Title: Streptomyces coelicolor SCO7356 Oxidoreductase

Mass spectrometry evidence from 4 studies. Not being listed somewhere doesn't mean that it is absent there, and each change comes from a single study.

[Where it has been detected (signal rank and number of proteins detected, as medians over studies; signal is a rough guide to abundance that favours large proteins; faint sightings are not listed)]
  cultured cells  no. 610 of 1900 (4 studies, 400 to 740)

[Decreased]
  strain 2H1I vs wild type [Streptomyces coelicolor colonies grown on SFM agar]: quantified only in Wild type (n=3)
  strain 8H1B vs wild type [Streptomyces coelicolor colonies grown on SFM agar]: quantified only in Wild type (n=3)
  strain 9H1A vs wild type [Streptomyces coelicolor colonies grown on SFM agar]: quantified only in Wild type (n=3)
  strain 9H1B vs wild type [Streptomyces coelicolor colonies grown on SFM agar]: quantified only in Wild type (n=3)